## Phb1, Prohibitin 1 in Rattus norvegicus [P67779]

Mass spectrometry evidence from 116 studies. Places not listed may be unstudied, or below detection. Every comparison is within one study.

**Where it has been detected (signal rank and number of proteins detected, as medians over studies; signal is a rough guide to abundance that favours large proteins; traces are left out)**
* kidney tubules	#54 of 5900 (1 study)
* atrial cardiomyocytes	#52 of 4400 (1 study)
* glomerulus	#69 of 6200 (1 study)
* RCS cells	#68 of 3400 (1 study)
* heart primordium	#160 of 7200 (1 study)
* cerebellar white matter	#130 of 4900 (1 study)
* cerebellum molecular layer	#130 of 5100 (1 study)
* primitive heart tube	#160 of 7100 (1 study)
* left ventricle	#140 of 5400 (1 study)
* bone marrow mesenchymal stromal cells	#180 of 7300 (1 study)
* ovary	#110 of 2400 (1 study)
* NR8383 cells	#140 of 3700 (2 studies, 93 to 190)
* cardiomyocytes	#140 of 3500 (4 studies, 93 to 490)
* nucleus accumbens	#190 of 5900 (2 studies, 120 to 260)
* primary hepatocytes	#120 of 2200 (1 study)
* NR8383 macrophages	#93 of 1300 (1 study)
* cardiac fibroblasts	#140 of 2800 (1 study)
* INS-1E cells	#220 of 6300 (2 studies, 140 to 300)
* heart left ventricle	#160 of 3300 (5 studies, 140 to 270)
* heart ventricle	#130 of 2100 (1 study)
* right ventricle	#160 of 3200 (2 studies, 150 to 170)
* right atrium	#230 of 5700 (1 study)
* liver microtissues	#89 of 880 (1 study)
* trigeminal ganglion	#210 of 4800 (1 study)
* liver	#160 of 2800 (13 studies, middle half 150 to 230)
* cortical neurons	#180 of 3300 (2 studies, 120 to 250)
* medial prefrontal cortex	#220 of 4500 (1 study)
* spinal dorsal horn	#130 of 1700 (1 study)
* left atrium	#240 of 5600 (1 study)
* INS-1 832/13 cells	#200 of 3200 (1 study)
* ependymal cells	#120 of 1100 (1 study)
* heart	#180 of 2100 (14 studies, middle half 140 to 260)
* INS-1 cells	#290 of 5000 (1 study)
* kidney	#270 of 4000 (6 studies, 160 to 560)
* cochlea	#190 of 2000 (1 study)
* spinal cord	#320 of 5500 (4 studies, 140 to 830)
* hippocampus	#280 of 3800 (10 studies, middle half 260 to 340)
* prostate	#280 of 3900 (1 study)
* lateral septum	#280 of 3800 (1 study)
* brain	#260 of 3200 (9 studies, middle half 210 to 380)
* C6 cells	#150 of 1100 (2 studies, 140 to 170)
* neocortex	#270 of 3300 (1 study)
* medial amygdala	#350 of 4500 (1 study)
* visual cortex	#240 of 1900 (1 study)
* testis	#310 of 3000 (4 studies, 240 to 640)
* oligodendrocyte precursor cells	#340 of 3400 (1 study)
* plantaris muscle	#200 of 1100 (1 study)
* muscle	#230 of 1400 (1 study)
* cardiomyocyte-neuron co-culture	#310 of 2500 (1 study)
* lung	#450 of 5100 (3 studies, 350 to 760)
* astrocytes	#300 of 2200 (2 studies, 260 to 340)
* spleen	#330 of 2600 (1 study)
* colon	#280 of 1800 (1 study)
* biotube graft	#320 of 1600 (1 study)
* neurointermediate lobe of pituitary	#690 of 7400 (2 studies, 580 to 800)
* PC12 cells	#480 of 3600 (1 study)
* frontal cortex	#640 of 5800 (2 studies, 620 to 660)
* cultured neuronal cells	#690 of 6300 (1 study)
* skeletal muscle	#450 of 2600 (2 studies, 230 to 670)
* blood	#350 of 1400 (1 study)
* tibialis anterior muscle	#320 of 640 (1 study)
* skin	#390 of 780 (1 study)
* thymus	#940 of 3800 (1 study)
* submandibular gland	#1400 of 4700 (1 study)

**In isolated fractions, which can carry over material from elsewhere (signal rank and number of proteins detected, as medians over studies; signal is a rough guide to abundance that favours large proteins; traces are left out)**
* hippocampus, synaptosomes	#49 of 2100 (1 study)
* INS-1E cells, membranes	#150 of 9300 (1 study)
* kidney, mitochondria	#80 of 810 (1 study)
* INS-1E cells, nucleus	#280 of 9300 (1 study)
* striatum, membranes	#160 of 2400 (1 study)
* right ventricle, mitochondria	#180 of 2500 (1 study)
* hippocampus, synaptoneurosomes	#230 of 3800 (1 study)
* L6 myoblasts, membranes	#330 of 6200 (1 study)
* frontal cortex, synaptosomes	#350 of 6700 (1 study)
* cultured neurons, membranes	#220 of 2300 (1 study)
* prefrontal cortex, synaptosomes	#200 of 1800 (1 study)
* heart, mitochondria	#150 of 790 (1 study)
* liver, microsomes	#440 of 5400 (1 study)
* spermatids, manchette	#390 of 1700 (1 study)
* PC12 cells, culture medium	#350 of 1200 (1 study)

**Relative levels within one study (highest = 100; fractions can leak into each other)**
* left ventricle 100, right ventricle 85, right atrium 38, left atrium 33
* heart 100, liver 99, kidney 53, brain 48, down to lung 18
* kidney 100, testis 40, skeletal muscle 39, lung 31
* liver 100, kidney 74, brain 62, testis 45
* angiotumoroids 100, microvascular fragment spheroids 64, tumor cell spheroids 42
* fractions of INS-1E cells: membranes 100, nucleus 70, whole 43, cytoplasm 1

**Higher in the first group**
* angiotumoroids of primary rat breast tumor cells co-cultured with adipose-derived microvascular fragments in low-attachment culture vs spheroids of primary rat breast tumor cells grown in low-attachment culture; angiotumoroid (tumor cells plus microvascular fragments) vs tumor cell spheroid: 2.3x (n=4)
* angiotumoroids of primary rat breast tumor cells co-cultured with adipose-derived microvascular fragments in low-attachment culture vs spheroids of rat adipose-derived microvascular fragments grown in low-attachment culture; angiotumoroid (tumor cells plus microvascular fragments) vs microvascular fragment spheroid: 1.5x (n=4)
* right brain hemisphere of postnatal day 7 Wistar rat pups; hypoxia-ischemia with placebo vs sham surgery: 1.7x (n=12)

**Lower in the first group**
* heart tissue of rats; 15 days vs day of myocardial infarction, untreated: 1.6x (n=3)

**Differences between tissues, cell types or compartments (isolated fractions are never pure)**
* Rattus norvegicus brain; synaptic vesicle fraction vs synaptosome fraction: 36x lower (n=3)
* Rattus norvegicus; brain vs liver: 1.6x lower (n=3)
* Rattus norvegicus; C6 glioma cells vs astrocytes: 1.6x higher (n=11)
* Rattus norvegicus INS-1E cells; cytoplasm vs total lysate: 120x lower (n=3)
* Rattus norvegicus INS-1E cells; membrane fraction vs total lysate: 1.7x higher (n=3)
* Rattus norvegicus INS-1E cells; nucleus vs total lysate: 1.5x higher (n=3)
* Rattus norvegicus; kidney vs lung: 3.3x higher (n=8, technical repeats)
* Rattus norvegicus; tubules vs glomeruli, after ex vivo perifusion: 1.9x higher (n=3)
* heart tissue of rats; left atrium vs left ventricle: 2.8x lower (n=3)
* Rattus norvegicus; lung vs kidney: 3.4x lower (n=4)
* Rattus norvegicus; skeletal muscle vs liver, both fresh frozen: 1.7x lower (n=4)
* heart tissue of rats; right atrium vs right ventricle: 2.2x lower (n=3)
* Rattus norvegicus; skeletal muscle vs heart: 2.3x lower (n=8, technical repeats)
* Rattus norvegicus; leg muscle vs kidney: 2.3x lower (n=4)
* Rattus norvegicus; testis vs liver, both fresh frozen: 3.1x lower (n=4)
* Rattus norvegicus; testis vs kidney: 2.4x lower (n=4)
* Rattus norvegicus; testis vs liver: 2.1x lower (n=3)